# Transcription factor VOZ2 (VOZ2), Arabidopsis thaliana [Q9SLB9]

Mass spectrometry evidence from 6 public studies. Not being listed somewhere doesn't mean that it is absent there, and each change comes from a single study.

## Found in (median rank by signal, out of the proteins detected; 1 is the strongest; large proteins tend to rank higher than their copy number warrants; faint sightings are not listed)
  root  #3300 of 7100 (2 studies)
  seedling  #3000 of 5400 (2 studies, 2900 to 3000)
  whole plant  #4300 of 7700 (2 studies, 2700 to 5900)

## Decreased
  carbon starvation vs control with carbon, in Arabidopsis thaliana Col-0 plants: 3× (n=4)
  nitrogen starvation vs control with nitrogen, in Arabidopsis thaliana Col-0 plants: 6.8× (n=4)
  carbon starvation vs control with carbon, in atg5 knockout, in Arabidopsis thaliana plants: 3× (n=4)
  nitrogen starvation vs control with nitrogen, in atg5 knockout, in Arabidopsis thaliana plants: 8.3× (n=4); this study has 4 more such comparisons